## ARFIP1, ADP ribosylation factor interacting protein 1 in Chlorocebus sabaeus

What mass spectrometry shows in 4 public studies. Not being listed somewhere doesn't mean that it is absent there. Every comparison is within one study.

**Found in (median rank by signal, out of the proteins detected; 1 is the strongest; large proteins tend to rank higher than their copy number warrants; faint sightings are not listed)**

• COS-7 cells — rank 1800 of 7900 (1 study)
• Vero E6 cells — rank 1600 of 5100 (2 studies, 1400 to 1800)
• Vero E6 cells (Chlorocebus sabaeus with Severe acute respiratory syndrome coronavirus 2) — rank 1500 of 4400 (3 studies, 1200 to 1600)